LOC_Os11g01510 (E1 ubiquitin-activating enzyme) in Oryza sativa

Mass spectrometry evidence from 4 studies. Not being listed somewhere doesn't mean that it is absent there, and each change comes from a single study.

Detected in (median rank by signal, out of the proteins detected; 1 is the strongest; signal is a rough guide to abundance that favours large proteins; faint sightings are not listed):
- shoot (Oryza sativa with Rhizoctonia solani)  no. 220 of 4300 (1 study)
- shoot  no. 230 of 4300 (1 study)
- anther  no. 210 of 1700 (1 study)
- leaf (Oryza sativa with Magnaporthe oryzae)  no. 260 of 2300 (1 study)

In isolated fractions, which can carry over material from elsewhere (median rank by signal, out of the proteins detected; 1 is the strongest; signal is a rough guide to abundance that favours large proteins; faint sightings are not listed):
- shoot, extracellular vesicles  no. 340 of 3900 (1 study)
- shoot, extracellular vesicles (Oryza sativa with Rhizoctonia solani)  no. 340 of 3300 (1 study)
- leaf, plasma membrane  no. 490 of 2000 (1 study)